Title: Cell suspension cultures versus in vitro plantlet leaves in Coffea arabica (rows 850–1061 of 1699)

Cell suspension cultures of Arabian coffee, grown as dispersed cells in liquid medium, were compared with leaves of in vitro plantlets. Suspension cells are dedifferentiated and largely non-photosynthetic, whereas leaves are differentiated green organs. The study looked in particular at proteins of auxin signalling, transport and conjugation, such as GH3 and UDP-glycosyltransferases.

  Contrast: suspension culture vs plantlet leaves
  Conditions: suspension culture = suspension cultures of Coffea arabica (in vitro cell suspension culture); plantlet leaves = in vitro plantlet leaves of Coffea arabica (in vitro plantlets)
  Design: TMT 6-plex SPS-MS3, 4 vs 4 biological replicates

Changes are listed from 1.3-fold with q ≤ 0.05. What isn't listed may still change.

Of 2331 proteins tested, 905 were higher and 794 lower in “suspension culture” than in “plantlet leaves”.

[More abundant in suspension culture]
  CDP13198 (Alpha-glucan water dikinase, chloroplastic) | 1.9x, 4/4 agree
  At2g02050 (NADH dehydrogenase [ubiquinone] 1 beta subcomplex subunit 7) from Arabidopsis thaliana | 1.9x, 4/4 agree
  CDP15136 | 1.9x, 4/4 agree
  CAMF1 (Calmodulin) from Fagus sylvatica | 1.9x, 4/4 agree
  CDP01913 (Peptidyl-prolyl cis-trans isomerase Pin1) | 1.9x, 4/4 agree
  CDP11129 | 1.9x, 4/4 agree
  CDP08856 (Phosphomannomutase) | 1.9x, 4/4 agree
  CDP02011 (Cell division control protein 48 homolog D) | 1.9x, 4/4 agree
  CDP05127 (Protein SGT1 homolog) | 1.9x, 4/4 agree
  CDP09493 | 1.9x, 4/4 agree
  P04464 (Calmodulin) from Triticum aestivum | 1.9x, 4/4 agree
  CDP03973 (Adrenodoxin-like protein 1, mitochondrial) | 1.9x, 4/4 agree
  CDP04705 | 1.9x, 4/4 agree
  CDP07526 (Glucose-6-phosphate isomerase, cytosolic) | 1.9x, 4/4 agree
  CDP01995 (Gamma carbonic anhydrase 1, mitochondrial) | 1.9x, 4/4 agree
  CDP01568 (Nicotinamidase 1) | 1.9x, 4/4 agree
  CDP07060 (Cell division cycle protein 48 homolog) | 1.9x, 4/4 agree
  CDP00589 (Putative late blight resistance protein homolog R1A-10) | 1.9x, 4/4 agree
  CDO99096 (40S ribosomal protein S3a) | 1.9x, 4/4 agree
  CDO96958 | 1.9x, 4/4 agree
  CDP16892 (Acidic endochitinase) | 1.9x, 4/4 agree
  CDP04465 (Short-chain dehydrogenase/reductase SDRA) | 1.9x, 4/4 agree
  CDP10778 (Dirigent protein 11) | 1.9x, 4/4 agree
  CDP02600 | 1.9x, 4/4 agree
  CDP02981 (NADPH--cytochrome P450 reductase) | 1.9x, 4/4 agree
  CDP11952 | 1.9x, 4/4 agree
  CDP13320 (NADH dehydrogenase [ubiquinone] flavoprotein 1, mitochondrial) | 1.9x, 4/4 agree
  CDP16029 | 1.9x, 4/4 agree
  CDP01178 | 1.9x, 4/4 agree
  CDP17749 (Glutamate--tRNA ligase, cytoplasmic) | 1.9x, 4/4 agree
  CDP08773 (CAAX prenyl protease 1 homolog) | 1.9x, 4/4 agree
  CDP17898 (60S ribosomal protein L5) | 1.9x, 4/4 agree
  CDP14886 (Cytochrome c1-1, heme protein, mitochondrial) | 1.9x, 4/4 agree
  CDO98085 (Aromatic aminotransferase ISS1) | 1.9x, 4/4 agree
  CDP05193 (Tubulin beta-8 chain) | 1.9x, 4/4 agree
  CDP16159 (La protein 1) | 1.9x, 4/4 agree
  CDP08361 | 1.9x, 4/4 agree
  CDO96924 (Proteasome subunit alpha type-7) | 1.9x, 4/4 agree
  CDP19293 | 1.9x, 4/4 agree
  CDP01101 | 1.9x, 4/4 agree
  CDO97092 (4-hydroxy-3-methylbut-2-enyl diphosphate reductase, chloroplastic) | 1.9x, 4/4 agree
  CDP13880 | 1.9x, 4/4 agree
  CDP07451 (V-type proton ATPase subunit a3) | 1.9x, 4/4 agree
  CDP16098 (40S ribosomal protein S14-3) | 1.9x, 4/4 agree
  CDP06641 (Actin-depolymerizing factor 1) | 1.9x, 4/4 agree
  CDP02221 | 1.8x, 4/4 agree
  CDP04680 (Ent-kaur-16-ene synthase, chloroplastic) | 1.8x, 4/4 agree
  CDP04073 (Alanine--glyoxylate aminotransferase 2 homolog 3, mitochondrial) | 1.8x, 4/4 agree
  CDP06731 (DnaJ protein P58IPK homolog B) | 1.8x, 4/4 agree
  CDP06414 | 1.8x, 4/4 agree
  CDO97914 (Protein ROOT HAIR DEFECTIVE 3) | 1.8x, 4/4 agree
  CDP00142 (Uncharacterized protein At2g39795, mitochondrial) | 1.8x, 4/4 agree
  CDP01916 | 1.8x, 4/4 agree
  CDP06176 | 1.8x, 4/4 agree
  CDP03238 (Profilin-1) | 1.8x, 4/4 agree
  CDP17055 | 1.8x, 4/4 agree
  ATPB (ATP synthase subunit beta, mitochondrial) from Daucus carota | 1.8x, 4/4 agree
  CAFP (Cell division cycle protein 48 homolog) from Capsicum annuum | 1.8x, 4/4 agree
  CDP10931 (Mitochondrial import inner membrane translocase subunit Tim9) | 1.8x, 4/4 agree
  CDP13653 (Proteasome activator subunit 4) | 1.8x, 4/4 agree
  CDO97159 (Probable carboxylesterase 7) | 1.8x, 4/4 agree
  CDP05985 (Malate dehydrogenase, mitochondrial) | 1.8x, 4/4 agree
  CDP02222 (40S ribosomal protein S9-1) | 1.8x, 4/4 agree
  CDP03876 (60S ribosomal protein L13a-3) | 1.8x, 4/4 agree
  CDP10414 | 1.8x, 4/4 agree
  CDP09803 (Plant UBX domain-containing protein 9) | 1.8x, 4/4 agree
  CDP12689 (Isoleucine--tRNA ligase, chloroplastic/mitochondrial) | 1.8x, 4/4 agree
  CDO99579 (Proline iminopeptidase) | 1.8x, 4/4 agree
  CDP09484 | 1.8x, 4/4 agree
  CDP09987 | 1.8x, 4/4 agree
  CDP21596 (60S ribosomal protein L9-2) | 1.8x, 4/4 agree
  CDP04033 (60S ribosomal protein L10) | 1.8x, 4/4 agree
  CDP05308 (40S ribosomal protein S20-1) | 1.8x, 4/4 agree
  CDP03195 | 1.8x, 4/4 agree
  CDP03934 (Peptidyl-prolyl cis-trans isomerase FKBP15-1) | 1.8x, 4/4 agree
  CDP14142 (Nuclear pore complex protein NUP93A) | 1.8x, 4/4 agree
  CDP13052 (ABC transporter B family member 2) | 1.8x, 4/4 agree
  CDP02808 | 1.8x, 4/4 agree
  PPA-AT (Bifunctional aspartate aminotransferase and glutamate/aspartate-prephenate aminotransferase) from Petunia hybrida | 1.8x, 4/4 agree
  CDO97512 | 1.8x, 4/4 agree
  CDP13499 (Probable sugar phosphate/phosphate translocator At2g25520) | 1.8x, 4/4 agree
  CDP04175 (Calreticulin-3) | 1.8x, 4/4 agree
  CDP19957 (Probable pectate lyase 22) | 1.8x, 4/4 agree
  CDO97733 (Pyrophosphate-energized membrane proton pump 2) | 1.8x, 4/4 agree
  PGM1 (Phosphoglucomutase, cytoplasmic) from Populus tremula | 1.8x, 4/4 agree
  MPP (Mitochondrial-processing peptidase subunit alpha) from Solanum tuberosum | 1.8x, 4/4 agree
  CDO99782 (Glycerol-3-phosphate dehydrogenase SDP6, mitochondrial) | 1.8x, 4/4 agree
  CDP00645 (Cysteine--tRNA ligase 2, cytoplasmic) | 1.8x, 4/4 agree
  CDP00182 (Serine/arginine-rich splicing factor RSZ21) | 1.8x, 4/4 agree
  CDP03072 (Proteasome subunit alpha type-6) | 1.8x, 4/4 agree
  CDP03765 (60S ribosomal protein L14-2) | 1.8x, 4/4 agree
  CDP07149 (Protein disulfide-isomerase 5-1) | 1.8x, 4/4 agree
  CDO97707 (Arginase 1, mitochondrial) | 1.8x, 4/4 agree
  CDP20021 (Outer envelope pore protein 16-3, chloroplastic/mitochondrial) | 1.8x, 4/4 agree
  CDP14006 (60S ribosomal protein L35a-3) | 1.8x, 4/4 agree
  CDP01681 (Transmembrane 9 superfamily member 2) | 1.8x, 4/4 agree
  CDP11011 | 1.8x, 4/4 agree
  CDP12253 | 1.8x, 4/4 agree
  CDP10172 (60S ribosomal protein L21-1) | 1.8x, 4/4 agree
  CDP16695 (Mitochondrial import receptor subunit TOM20) | 1.8x, 4/4 agree
  CDP00938 | 1.7x, 4/4 agree
  CDP04450 | 1.7x, 4/4 agree
  CDP18248 (Lon protease homolog, mitochondrial) | 1.7x, 4/4 agree
  CDP13902 | 1.7x, 4/4 agree
  CDP08925 (ATP synthase subunit d, mitochondrial) | 1.7x, 4/4 agree
  CDP00389 (Eukaryotic translation initiation factor 5A) | 1.7x, 4/4 agree

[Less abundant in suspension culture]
  CDP03552 (Protease Do-like 2, chloroplastic) | 3.1x, 4/4 agree
  CDP14545 (V-type proton ATPase subunit B2) | 3.1x, 4/4 agree
  CDP06008 (EP1-like glycoprotein 2) | 3.1x, 4/4 agree
  FTSZ1 (Cell division protein FtsZ homolog 1, chloroplastic) from Arabidopsis thaliana | 3.1x, 4/4 agree
  CDP02994 (Peroxidase 16) | 3.1x, 4/4 agree
  CDO97773 (15-cis-phytoene desaturase, chloroplastic/chromoplastic) | 3.1x, 4/4 agree
  CDP07072 (RuBisCO large subunit-binding protein subunit alpha, chloroplastic) | 3.1x, 4/4 agree
  REC2 (Protein REDUCED CHLOROPLAST COVERAGE 2) from Arabidopsis thaliana | 3.1x, 4/4 agree
  CDP01465 | 3.1x, 4/4 agree
  CDP13207 (Glutamate--glyoxylate aminotransferase 2) | 3.1x, 4/4 agree
  CDP09141 | 3.1x, 4/4 agree
  CDO99391 | 3x, 4/4 agree
  CDO98316 | 3x, 4/4 agree
  CDO98365 (HMG-Y-related protein A) | 3x, 4/4 agree
  CDP13918 (Alpha-galactosidase 3) | 3x, 4/4 agree
  CDP02570 (Subtilisin-like protease SBT1.7) | 3x, 4/4 agree
  CDP07552 (Chaperonin-like RbcX protein 2, chloroplastic) | 2.9x, 4/4 agree
  CDO98067 (MAR-binding filament-like protein 1-1) | 2.9x, 4/4 agree
  CDP11412 (Abscisic stress-ripening protein 2) | 2.9x, 4/4 agree
  CDP18648 (Probable galactinol--sucrose galactosyltransferase 2) | 2.9x, 4/4 agree
  CDP06142 | 2.9x, 4/4 agree
  CDP00865 | 2.9x, 4/4 agree
  CDP02089 | 2.9x, 4/4 agree
  CDO97622 (Stromal 70 kDa heat shock-related protein, chloroplastic) | 2.9x, 4/4 agree
  CDP17307 | 2.8x, 4/4 agree
  CDP05378 (ATP-dependent 6-phosphofructokinase 3) | 2.8x, 4/4 agree
  CDP02833 | 2.8x, 4/4 agree
  CDO98027 | 2.8x, 4/4 agree
  CDP21347 | 2.8x, 4/4 agree
  CDP09015 | 2.8x, 4/4 agree
  CDP20628 (Protein EXORDIUM-like 2) | 2.8x, 4/4 agree
  CDP01354 (Protein TIC 22, chloroplastic) | 2.8x, 4/4 agree
  CDP10447 (Zinc finger BED domain-containing protein RICESLEEPER 4) | 2.8x, 4/4 agree
  psbF (Cytochrome b559 subunit beta) from Marchantia polymorpha | 2.8x, 4/4 agree
  CDP14952 (ATP-dependent Clp protease proteolytic subunit 4, chloroplastic) | 2.8x, 4/4 agree
  CDO99014 | 2.8x, 4/4 agree
  CDP16026 (Cytochrome P450 97B2, chloroplastic) | 2.7x, 4/4 agree
  CDP17279 (L-type lectin-domain containing receptor kinase IV.2) | 2.7x, 4/4 agree
  CDP17505 (Enoyl-[acyl-carrier-protein] reductase) | 2.7x, 4/4 agree
  CDP12690 (Rhodanese-like domain-containing protein 11, chloroplastic) | 2.7x, 4/4 agree
  CDP10426 | 2.7x, 4/4 agree
  CDP07588 (Allene oxide synthase 1, chloroplastic) | 2.7x, 4/4 agree
  ndhJ (NAD(P)H-quinone oxidoreductase subunit J, chloroplastic) from Coffea arabica | 2.7x, 4/4 agree
  clpP (ATP-dependent Clp protease proteolytic subunit) from Coffea arabica | 2.7x, 4/4 agree
  CDP18054 (Probable polyol transporter 6) | 2.7x, 4/4 agree
  CDP04041 (Probable glutathione S-transferase parA) | 2.7x, 4/4 agree
  CDP00491 | 2.7x, 4/4 agree
  CDP15911 (Protein trichome birefringence-like 39) | 2.7x, 4/4 agree
  CDP11726 | 2.7x, 4/4 agree
  CDP07456 (Purple acid phosphatase) | 2.7x, 4/4 agree
  CDP02958 (Calmodulin-binding protein 60 C) | 2.6x, 4/4 agree
  CDO98184 | 2.6x, 4/4 agree
  CDO96950 (Triosephosphate isomerase, chloroplastic) | 2.6x, 4/4 agree
  CDO98511 (Inorganic pyrophosphatase TTM1) | 2.6x, 4/4 agree
  CDP04321 | 2.6x, 4/4 agree
  CDP11390 (Fructose-1,6-bisphosphatase, cytosolic) | 2.6x, 4/4 agree
  CDP01803 | 2.6x, 4/4 agree
  CDP05811 (Probable histone H2A.1) | 2.6x, 4/4 agree
  CDP04386 | 2.6x, 4/4 agree
  CDP13602 (Porphobilinogen deaminase, chloroplastic) | 2.6x, 4/4 agree
  CDO97659 | 2.6x, 4/4 agree
  CDP21199 (Berberine bridge enzyme-like 21) | 2.5x, 4/4 agree
  CDP02399 (Protein CROWDED NUCLEI 1) | 2.5x, 4/4 agree
  CDP02516 | 2.5x, 4/4 agree
  CDP07438 | 2.5x, 4/4 agree
  CDP17016 (Nitrogen regulatory protein P-II homolog) | 2.5x, 4/4 agree
  CDO96949 (Triosephosphate isomerase, chloroplastic) | 2.5x, 4/4 agree
  CDP03706 | 2.5x, 4/4 agree
  CDP05164 (BAHD acyltransferase DCR) | 2.5x, 4/4 agree
  CDP10971 | 2.5x, 4/4 agree
  CDO97479 (Beta-xylosidase/alpha-L-arabinofuranosidase 2) | 2.5x, 4/4 agree
  GOLS4 (Galactinol synthase 4) from Arabidopsis thaliana | 2.5x, 4/4 agree
  CDP10985 | 2.5x, 4/4 agree
  CDP00857 | 2.5x, 4/4 agree
  CDP08863 | 2.5x, 4/4 agree
  CDP06301 | 2.4x, 4/4 agree
  CDP04123 | 2.4x, 4/4 agree
  CDP16721 (Glycerophosphodiester phosphodiesterase GDPD1, chloroplastic) | 2.4x, 4/4 agree
  CDO97958 | 2.4x, 4/4 agree
  CDP04772 (Translocase of chloroplast 159, chloroplastic) | 2.4x, 4/4 agree
  CDP16891 | 2.4x, 4/4 agree
  CDP03050 | 2.4x, 4/4 agree
  CDP02702 | 2.4x, 4/4 agree
  CDP09418 | 2.4x, 4/4 agree
  CDO97972 (Clavaminate synthase-like protein At3g21360) | 2.4x, 4/4 agree
  CDP06647 (Probable histone H2A.1) | 2.4x, 4/4 agree
  CDP09009 | 2.4x, 4/4 agree
  CDP10213 | 2.4x, 4/4 agree
  CDO99026 (2-hydroxyisoflavanone dehydratase) | 2.4x, 4/4 agree
  CDP01999 (Phenylcoumaran benzylic ether reductase PT1) | 2.4x, 4/4 agree
  CDP21112 | 2.4x, 4/4 agree
  CDP01027 (Probable beta-D-xylosidase 7) | 2.4x, 4/4 agree
  CDP16760 | 2.4x, 4/4 agree
  CDP15408 (Cell division protein FtsZ homolog 2-2, chloroplastic) | 2.3x, 4/4 agree
  CDP18199 (Allantoate deiminase 2) | 2.3x, 4/4 agree
  CDP09238 (Cinnamoyl-CoA reductase 1) | 2.3x, 4/4 agree
  CDO99125 | 2.3x, 4/4 agree
  CDP04351 (Aquaporin PIP2-1) | 2.3x, 4/4 agree
  CDP01838 (Phospholipase D delta) | 2.3x, 4/4 agree
  CDP02195 (Hypersensitive-induced response protein 1) | 2.3x, 4/4 agree
  CDP19989 | 2.3x, 4/4 agree
  CDP09382 | 2.3x, 4/4 agree
  CDP18113 (Probable glutathione peroxidase 2) | 2.3x, 4/4 agree
  CDP15222 (ABC transporter I family member 21) | 2.3x, 4/4 agree
  CDO98761 (ATP-citrate synthase beta chain protein 2) | 2.3x, 4/4 agree
  CDP11901 (Dirigent protein 23) | 2.3x, 4/4 agree